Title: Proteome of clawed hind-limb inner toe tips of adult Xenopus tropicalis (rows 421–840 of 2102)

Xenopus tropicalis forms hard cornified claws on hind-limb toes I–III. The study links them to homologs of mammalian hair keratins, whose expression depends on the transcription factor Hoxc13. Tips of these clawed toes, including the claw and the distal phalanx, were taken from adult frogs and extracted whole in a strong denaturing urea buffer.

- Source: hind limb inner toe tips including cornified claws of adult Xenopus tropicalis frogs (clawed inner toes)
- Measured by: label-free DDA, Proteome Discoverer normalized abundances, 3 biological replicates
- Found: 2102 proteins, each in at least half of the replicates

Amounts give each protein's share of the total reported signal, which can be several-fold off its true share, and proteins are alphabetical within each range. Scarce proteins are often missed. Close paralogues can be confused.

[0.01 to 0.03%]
Gene	Protein
A0A6I8PVP6	TGc domain-containing protein
A0A6I8QL16	Kazal-like domain-containing protein
A0A803J2G3	Cystatin domain-containing protein
A0A803K6C5	Proteasome subunit alpha type-1
A2SZ59	Fascin
acaa2	3-ketoacyl-CoA thiolase, mitochondrial isoform X1
acsl3	LOC100036652 protein
acta2	Actin, alpha 2, smooth muscle, aorta
adh5	S-(hydroxymethyl)glutathione dehydrogenase
aebp1	AE binding protein 1
ak1	Adenylate kinase isoenzyme 1
ak2	Adenylate kinase 2, mitochondrial
akr1a1	Aldo-keto reductase family 1 member A1
akr1b1	Aldo-keto reductase family 1, member B1 (aldose reductase)
alad	Delta-aminolevulinic acid dehydratase
aldh6a1	Aldehyde dehydrogenase 6 family member A1
aldh7a1	aldehyde dehydrogenase (NAD(+))
aldh9a1	4-trimethylaminobutyraldehyde dehydrogenase
amt	Aminomethyltransferase
ank3	ankyrin-3 isoform X13
anxa3	Annexin
arcn1	Coatomer subunit delta
arhgdig	Alcohol dehydrogenase 1
armc6	Armadillo repeat containing 6
arpc1a	Actin-related protein 2/3 complex subunit
arpc2	Arp2/3 complex 34 kDa subunit
arpc5	Actin-related protein 2/3 complex subunit 5
aspn	Asporin
atic	Bifunctional purine biosynthesis protein ATIC
atp1b1	Sodium/potassium-transporting ATPase subunit beta
atp5f1c	ATP synthase subunit gamma
atp5pb	ATP synthase subunit b
blmh	Bleomycin hydrolase
c9-prov	Complement component C9
ca2	Carbonic anhydrase
capn11	calpain-11 isoform X1
cat.3	Catalase
cavin1	MGC89141 protein
cbr1.2	carbonyl reductase (NADPH)
cct4	T-complex protein 1 subunit delta
cct7	T-complex protein 1 subunit eta
cdc42	Cell division control protein 42 homolog
clic1	Chloride intracellular channel protein
cndp2	CNDP dipeptidase 2 (Metallopeptidase M20 family)
cnot1	CCR4-NOT transcription complex subunit 1
col11a2p1	Collagen type XI alpha 2 pseudogene 1
col16a1	collagen alpha-1(XVI) chain isoform X3
col3a1	Collagen, type III, alpha 1 (Ehlers-Danlos syndrome type IV, autosomal dominant)
col4a5	collagen alpha-5(IV) chain isoform X1
cope	Coatomer subunit epsilon
copg1	Coatomer subunit gamma
cpe	Carboxypeptidase E
ctnna1	Catenin alpha-1
ctsb	Cathepsin B
ctsh	Cathepsin H
ddx19b	RNA helicase
ddx6	Probable ATP-dependent RNA helicase ddx6
dld	Dihydrolipoyl dehydrogenase
dlst	Dihydrolipoyllysine-residue succinyltransferase component of 2-oxoglutarate dehydrogenase complex, mitochondrial
dst	dystonin isoform X29
eef1b	Elongation factor 1-beta
ehd2	EH domain-containing 2
eif2s1	Eukaryotic translation initiation factor 2 subunit 1
eif2s3	protein-synthesizing GTPase
eif3b	Eukaryotic translation initiation factor 3 subunit B
EIF3C	Eukaryotic translation initiation factor 3 subunit C
eif3d	Eukaryotic translation initiation factor 3 subunit D
eif3e	Eukaryotic translation initiation factor 3 subunit E
eif3f	Eukaryotic translation initiation factor 3 subunit F
eif4ebp2	Eukaryotic translation initiation factor 4E-binding protein 2
eif6	Eukaryotic translation initiation factor 6
eml1	Echinoderm microtubule-associated protein-like 1
epcam	Epithelial cell adhesion molecule
ephx2	Epoxide hydrolase 2, cytoplasmic
eppk1	Epiplakin 1
erlin2	Erlin
ezr	Ezrin
fbn2	Fibrillin 2 (congenital contractural arachnodactyly)
fetub	Fetuin-B
fkbp10	peptidylprolyl isomerase
ftmt	Ferritin
fubp1	Far upstream element-binding protein 1
gars1	Glycine--tRNA ligase
gpx4	Glutathione peroxidase
gsr	Glutathione reductase
gss	Glutathione synthetase
gstm1	glutathione transferase
hmgb1	High mobility group protein B1
hnrnpa2b1	Heterogeneous nuclear ribonucleoprotein A2/B1
hnrnpa3	Heterogeneous nuclear ribonucleoprotein A3
hnrnpc	heterogeneous nuclear ribonucleoproteins C1/C2 isoform X2
hnrnpk	Heterogeneous nuclear ribonucleoprotein K
hnrnpl	Heterogeneous nuclear ribonucleoprotein L
hnrnpu	Heterogeneous nuclear ribonucleoprotein U (scaffold attachment factor A)
hsp70	Hsp70 protein
iars1	isoleucine--tRNA ligase
idh1	Isocitrate dehydrogenase
idh2	Isocitrate dehydrogenase
idh3a	Isocitrate dehydrogenase
itih3	inter-alpha-trypsin inhibitor heavy chain H3
klhl32	ARP1 actin-related protein 1 homolog A
lamc1	Laminin subunit gamma-1
lcp1	LCP1 lymphocyte cytosolic protein 1
lgalsl	Galectin-related protein
LOC100145804	glutamine--tRNA ligase
LOC100488106	Peptidyl-prolyl cis-trans isomerase
LOC100488471	Protein-glutamine gamma-glutamyltransferase 4
LOC100488770	Uncharacterized protein LOC100488770
LOC100495179	Uncharacterized protein LOC100495179 isoform X1
LOC100496379	Ficolin-1-B
LOC100497910	Thioredoxin
LOC100498318	Cystatin-like
LOC101731692	Uncharacterized protein LOC101731692 isoform X1
LOC116407649	xenoxin-1-like
LOC116408727	Uncharacterized protein LOC116408727
LOC116410828	whey acidic protein-like
LOC549444	60S ribosomal protein L18a
matn4	Matrilin 4
mgst3	Microsomal Glutathione S-transferase 3
myef2	Myelin expression factor 2
myl12b	Myosin light chain 12B
nap1l1	Nucleosome assembly protein 1-like 1
niban2	LOC100145245 protein
nid2	nidogen-2 isoform X1
nmral1	NmrA-like family domain containing 1
nono	Non-POU domain-containing, octamer-binding
npm1	Nucleophosmin
nsf	Vesicle-fusing ATPase
pcbd1	4a-hydroxytetrahydrobiopterin dehydratase
pcbp3	Novel protein similar to poly(RC) binding protein 2
pcsk1	Neuroendocrine convertase 1
pdia6	Protein disulfide-isomerase A6
pdlim1	PDZ and LIM domain 1
perp	PERP, TP53 apoptosis effector
pgam1	Phosphoglycerate mutase
pgap3	NADH-cytochrome b5 reductase
pgpep1l	ATP synthase subunit O, mitochondrial
pkm	Pyruvate kinase
pnp	Purine nucleoside phosphorylase
ppp2r1a	Protein phosphatase 2 (Formerly 2A), regulatory subunit A (PR 65), alpha isoform
prdx2	Peroxiredoxin 2
prdx5	Peroxiredoxin-5
prelp	Prelp protein
prx	Periaxin
psma3	Proteasome subunit alpha type
psma4	Proteasome subunit alpha type
psma7	Proteasome subunit alpha type
psmb1	Proteasome subunit beta
psmb3	Proteasome subunit beta
psmc1	26S protease regulatory subunit 4
psmc5	Proteasome 26S subunit, ATPase 5
psmc6	26S protease regulatory subunit 10B
psmd1	26S proteasome non-ATPase regulatory subunit 1
psmd13	26S proteasome non-ATPase regulatory subunit 13
psme1	Proteasome (Prosome macropain) activator subunit 1 (Pa28 alpha)
qsox1	Sulfhydryl oxidase
rab10	RAB10, member RAS oncogene family
rab25	RAB25, member RAS oncogene family
rcn3	Reticulocalbin 3
rdd3	chymotrypsin inhibitor-like
rpl10	Ribosomal protein L10
rpl11	60S ribosomal protein L11
rpl13	60S ribosomal protein L13
rpl14	60S ribosomal protein L14
rpl19	Ribosomal protein L19
rpl23	60S ribosomal protein L23
rpl34	60S ribosomal protein L34
rpl9	60S ribosomal protein L9
rps10	Ribosomal protein S10
rps13	40S ribosomal protein S13
rps14	Ribosomal protein S14
rps16	40S ribosomal protein S16
rtf2	Inter-alpha-trypsin inhibitor heavy chain 2
s100a10	Protein S100-A10
scgn	Secretagogin
sec61a1	Sec61 alpha 1 subunit (S. cerevisiae)
sept2-B	Septin-2B
serbp1	SERPINE1 mRNA binding protein 1
serpinb4	serpin B4 isoform X2
serpinh1	Serpin H1
sf3b1	Splicing factor 3B subunit 1
sf3b3	Splicing factor 3b subunit 3
slc3a2	4F2 cell-surface antigen heavy chain
snrpd2	Small nuclear ribonucleoprotein Sm D2
srsf1	Serine/arginine-rich splicing factor 1
srsf2	Serine/arginine-rich splicing factor 2
strap	Serine/threonine kinase receptor-associated protein
sub1	Activated RNA polymerase II transcriptional coactivator p15
tars1	threonine--tRNA ligase
tff3.4	Uncharacterized protein tff3.4
tgfbi	Transforming growth factor-beta-induced protein ig-h3
tgm3l.2	Transglutaminase 3 like, gene 2
thbs1	Thrombospondin-1
thbs4	Thrombospondin 4
tmed6	Parvalbumin
tmsb4x	Thymosin beta
tpm4	tropomyosin alpha-4 chain isoform X4
tubb1	Tubulin beta chain
tubb4	Elongation factor Tu
txndc5	protein disulfide-isomerase
ube2n	Ubiquitin conjugating enzyme E2 N
ufd1	Ubiquitin fusion degradation 1 like
uqcrc2	Ubiquinol-cytochrome c reductase core protein 2
vat1	Vesicle amine transport 1
vdac3	Voltage-dependent anion-selective channel protein 3
vwa5a	von Willebrand factor A domain-containing protein 5A
wasf2	Wiskott-Aldrich syndrome protein family member
XB5873751	LOC100127826 protein
XB5961763	LOC100170428 protein
xnf7	Nuclear factor 7
znf185	zinc finger protein 185 isoform X10

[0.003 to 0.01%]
Symbol	Name
A0A803J5W4	phosphopyruvate hydratase
A0A803JLS2	NSFL1 cofactor p47
A0A803K1I2	PCI domain-containing protein
abce1	ATP-binding cassette sub-family E member 1
acat1	Acetyl-CoA acetyltransferase, mitochondrial
adamts17	Isocitrate dehydrogenase
adar	double-stranded RNA-specific adenosine deaminase isoform X3
add3	Adducin 3
adh1b	Alcohol dehydrogenase 1B
aldh18a1	Delta-1-pyrroline-5-carboxylate synthase
anp32a	Acidic (Leucine-rich) nuclear phosphoprotein 32 family, member B
anp32e	Acidic nuclear phosphoprotein 32 family member E
anxa1.3	Annexin
ap2b1	AP complex subunit beta
arl15	Heterogeneous nuclear ribonucleoprotein U-like 2
arl6ip5	PRA1 family protein
arpc1b	Actin-related protein 2/3 complex subunit
arpc3	Actin-related protein 2/3 complex subunit 3
arvcf	ARVCF, delta catenin family member
atl3	Atlastin GTPase 3
atp5mf	ATP synthase subunit f, mitochondrial
atp6v1a	H(+)-transporting two-sector ATPase
atp6v1b2	Vacuolar proton pump subunit B
banf1	barrier-to-autointegration factor
bcat1	Branched-chain-amino-acid aminotransferase
canx	Calnexin
capns2	Calpain small subunit 1
cd109	CD109 antigen
cd44	CD44 antigen
ckap4	Cytoskeleton-associated protein 4
CLIC3	CLIC3 protein
clip1	Proliferating cell nuclear antigen
cnn3	Calponin
cnp	2',3'-cyclic-nucleotide 3'-phosphodiesterase
comp	Cartilage oligomeric Matrix protein
coro1a	Coronin
cox2	Cytochrome c oxidase subunit 2
cox6c	Cytochrome c oxidase subunit 6C
csnk2a1	Casein kinase 2, alpha 1 polypeptide
ctbp1	C-terminal binding protein 1
cth	Cystathionine gamma-lyase
cttn	Cortactin
dctn2	Dynactin subunit 2
ddost	Dolichyl-diphosphooligosaccharide--protein glycosyltransferase 48 kDa subunit
dlat	Acetyltransferase component of pyruvate dehydrogenase complex
efhd1	EF-hand domain family member D1
eif2s2	Eukaryotic translation initiation factor 2 subunit beta
eif3k	Eukaryotic translation initiation factor 3 subunit K
eif3m	Eukaryotic translation initiation factor 3 subunit M
eif4g1	Eukaryotic translation initiation factor 4 gamma, 1
eif4h	Eukaryotic translation initiation factor 4H
elob	Elongin B
emilin2	Elastin microfibril interfacer 2
epb41	Protein 4.1
erh	Enhancer of rudimentary homolog
erp44	Endoplasmic reticulum resident protein 44
esd	S-formylglutathione hydrolase
etfb	Electron transfer flavoprotein subunit beta
ethe1	Ethylmalonic encephalopathy 1
f2	Prothrombin
fam120c	constitutive coactivator of PPAR-gamma-like protein 2 isoform X1
fap	Dipeptidyl-peptidase 4
fbl	Fibrillarin
fh	Fumarate hydratase, mitochondrial
fkbp9	peptidylprolyl isomerase
flot2	Flotillin
fmod	Fibromodulin
fth1.1	Ferritin
gart	Trifunctional purine biosynthetic protein adenosine-3
gnb1	Guanine nucleotide binding protein (G protein), beta polypeptide 2
gpd1l	Glycerol-3-phosphate dehydrogenase 1-like protein
gpx1	Glutathione peroxidase
gsk3a	ADP-ribosylation factor
gsto2	Glutathione S-transferase omega
gzmh	Granzyme H
hexb	Beta-hexosaminidase
hint1	Histidine triad nucleotide-binding protein 1
hnrnpdl	Heterogeneous nuclear ribonucleoprotein D-like
hnrnph1	Heterogeneous nuclear ribonucleoprotein H1
hpd	4-hydroxyphenylpyruvate dioxygenase
hpx	Hemopexin
hsd17b10	3-hydroxyacyl-CoA dehydrogenase type-2
hyou1	hypoxia up-regulated protein 1 isoform X2
immt	MICOS complex subunit MIC60
itgb1	Integrin beta
kars1	Lysine--tRNA ligase
kif5b	Kinesin-like protein
krt18	Keratin, type I cytoskeletal 18
krt5.4	Krt5.4 protein
lars1	leucine--tRNA ligase
letm1	Mitochondrial proton/calcium exchanger protein
LOC100135405	Catechol O-methyltransferase
LOC100145026	40S ribosomal protein S17
LOC100486242	Tyrosinase-like
LOC100493076	Uncharacterized protein LOC100493076
LOC100494678	arachidonate 15-lipoxygenase B
LOC101731595	Calpain 8 gene 5
LOC105946059	Epoxide hydrolase
LOC116407999	protein-glutamine gamma-glutamyltransferase E-like
LOC116408250	Resistin-like beta
LOC116410826	Keratin-associated protein 10-4-like
LOC116412189	zonadhesin-like
LOC407938	Dipeptidyl peptidase 1
LOC734128	LOC734128 protein
lrrc20	Leucine rich repeat containing 20
lrrfip1	leucine-rich repeat flightless-interacting protein 1 isoform X23
lta4h	Leukotriene A4 hydrolase
lypd3	ly6/PLAUR domain-containing protein 3
mapk14	mitogen-activated protein kinase
mapre1	Microtubule-associated protein RP/EB family member 1
marveld3	Enoyl-CoA hydratase, short chain, 1, mitochondrial
matn2	Matrilin 2
me1	Malic enzyme
mgc89178	Mgc89178 protein
mif	Macrophage migration inhibitory factor
mpn-prov	Mpn-prov protein
mpz	Myelin protein P0
mthfd1	C-1-tetrahydrofolate synthase, cytoplasmic
nans	N-acetylneuraminate synthase
ndrg1	Protein NDRG1
ndrg2	Protein NDRG2
ndufs1	NADH-ubiquinone oxidoreductase 75 kDa subunit, mitochondrial
nectin1	nectin-1 isoform X3
nid1	Nidogen 1
nop56	NOP56 ribonucleoprotein
npepl1	aminopeptidase like 1
nqo1	NAD(P)H dehydrogenase, quinone 1
nt5c1a	5'-nucleotidase, cytosolic IA
P84382	Antimicrobial peptide 2
P84383	Antimicrobial peptide 3
pdcd6	Programmed cell death 6
pdcd6ip	Programmed cell death 6-interacting protein
pdhb	Pyruvate dehydrogenase E1 component subunit beta
pfkp	ATP-dependent 6-phosphofructokinase
pgq	Preproprotein pGQ
ppa2	inorganic diphosphatase
ppil1	Peptidyl-prolyl cis-trans isomerase
ppp1cb	Serine/threonine-protein phosphatase PP1-beta catalytic subunit
prdx4	Peroxiredoxin 4
prkar2a	Protein kinase, cAMP-dependent, regulatory subunit type II alpha
prp19	Pre-mRNA-processing factor 19
psmb2	Proteasome subunit beta
ptbp1	Polypyrimidine tract-binding protein 1
ptma	Prothymosin alpha
ptmap12	Novel protein similar to prothymosin, alpha
purb	Purine-rich element-binding protein B
rab11a	RAB11A, member RAS oncogene family
rab7a	RAB7A, member RAS oncogene family
rap1a	RAP1A, member of RAS oncogene family
reep5	Receptor expression-enhancing protein
rela	V-rel avian reticuloendotheliosis viral oncogene homolog A
rida	2-iminobutanoate/2-iminopropanoate deaminase
rpl21	60S ribosomal protein L21
rpl24	60S ribosomal protein L24
rpl26	60S ribosomal protein L26-like 1
rpl27	60S ribosomal protein L27
rpl28	60S ribosomal protein L28
rpl31	60S ribosomal protein L31
rpl36	Large ribosomal subunit protein eL36
rplp1	60S acidic ribosomal protein P1
rps23	40S ribosomal protein S23
rps24	40S ribosomal protein S24
rps27	40S ribosomal protein S27
rps6ka1	non-specific serine/threonine protein kinase
rtcb	RNA-splicing ligase RtcB homolog
rtn4	Reticulon
ruvbl2	RuvB-like helicase
sar1a	GTP-binding protein SAR1a
sdha	Succinate dehydrogenase [ubiquinone] flavoprotein subunit, mitochondrial
sec13	Protein SEC13 homolog
sec23b	Protein transport protein SEC23
septin10	Septin
septin7	Septin
septin8	Septin
serpina3	Serine (Or cysteine) proteinase inhibitor, clade A (Alpha-1 antiproteinase, antitrypsin), member 1
serpind1	MGC107849 protein
sfpq	Splicing factor proline and glutamine-rich
sfxn1	Sidoreflexin
slc25a24	Mitochondrial adenyl nucleotide antiporter SLC25A24
slc44a2	Choline transporter-like protein
snrpa	U1 small nuclear ribonucleoprotein A
sod2	Superoxide dismutase
sparc	SPARC
sqor	Hypothetical LOC548362
srsf9	Serine/arginine-rich-splicing factor 9
ssr1	Translocon-associated protein subunit alpha
stat5b	Signal transducer and activator of transcription
stip1	Stress-induced-phosphoprotein 1
tcf3	UV excision repair protein RAD23
tgm3l.1	Transglutaminase 3-like, gene 1
tktl2	Transketolase
tmed7	Transmembrane p24 trafficking protein 7
tnxb	tenascin-X isoform X1
tpd52	Tumor protein D52
tpm1	tropomyosin alpha-1 chain isoform X5
tpm3	Tropomyosin 3
tst	Tst protein
tubb	Tubulin beta chain
tubb4a	Tubulin beta chain
tubb4b	Tubulin beta chain
txnrd3	thioredoxin-disulfide reductase
ubb	polyubiquitin-B isoform X1
uchl3	Ubiquitin carboxyl-terminal hydrolase
upf1	UPF1 regulator of nonsense transcripts homolog
vps35	Vacuolar protein sorting-associated protein 35
XB5889096	Myosin-binding protein C, fast-type-like
XENTR_v90027139mg	Cytochrome b5 heme-binding domain-containing protein
XENTR_v90030200mg	Collagen alpha-1(XXVIII) chain
ybx1	Nuclease-sensitive element-binding protein 1